## Drosophila melanogaster Irbp, ATP-dependent DNA helicase 2 subunit 1

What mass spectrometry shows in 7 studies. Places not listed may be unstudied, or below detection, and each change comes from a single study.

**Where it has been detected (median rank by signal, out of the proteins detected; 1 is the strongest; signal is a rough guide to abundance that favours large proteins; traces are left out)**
- S2R+ cells: rank 2000 of 4200 (1 study)
- preblastoderm embryo extract: rank 1700 of 2500 (1 study)

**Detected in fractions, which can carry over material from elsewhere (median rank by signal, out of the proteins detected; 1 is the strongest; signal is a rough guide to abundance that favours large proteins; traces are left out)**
- Kc167 cells, nucleus: rank 350 of 3600 (1 study)

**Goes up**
- RpS3 heterozygous mutant vs wild type, in wing imaginal discs of third-instar larvae of Drosophila melanogaster: 3× (n=3)

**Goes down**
- heterozygous dilp1 mutation vs mtDNA mutator alone, in whole third instar Drosophila melanogaster larvae: 2.5× (n=4)
- heterozygous tim14 mutation vs mtDNA mutator alone, in whole third instar Drosophila melanogaster larvae: 3.1× (n=4)
- additional heterozygous Xrp1 M2-73 mutation vs RpS3 heterozygous mutant alone, in wing imaginal discs of third-instar larvae of Drosophila melanogaster: 2.3× (n=3)

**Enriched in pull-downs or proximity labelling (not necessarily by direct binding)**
- H2A.Z-FlagHA pull-down vs control pull-down, in anti-FLAG pull-downs from Drosophila melanogaster ovaries: quantified only in H2A.Z bait (n=3)

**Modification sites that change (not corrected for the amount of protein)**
- K625 SUMOylation (diGly remnant on lysine) (Q23976): 6xHis-SUMO-TR pull-down vs wild-type control pull-down, in ovaries of adult Drosophila melanogaster, Ni-affinity purified and K-GG enriched: quantified only in His-SUMO (n=3)